Toxoplasma gondii TGGT1_299050 (Ribosomal protein RPL17)

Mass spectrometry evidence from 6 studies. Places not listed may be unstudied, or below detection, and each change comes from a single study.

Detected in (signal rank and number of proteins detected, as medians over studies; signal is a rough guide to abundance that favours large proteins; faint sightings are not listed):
* tachyzoites | #170 of 4400 (3 studies, 140 to 480)
* cultured cells | #220 of 2600 (1 study)

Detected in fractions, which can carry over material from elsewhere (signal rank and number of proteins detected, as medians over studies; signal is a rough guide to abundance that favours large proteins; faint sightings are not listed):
* tachyzoites, cytoskeleton | #190 of 980 (1 study)

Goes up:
* Toxoplasma gondii infection vs uninfected, in cultured human cells: quantified only in infected (n=6)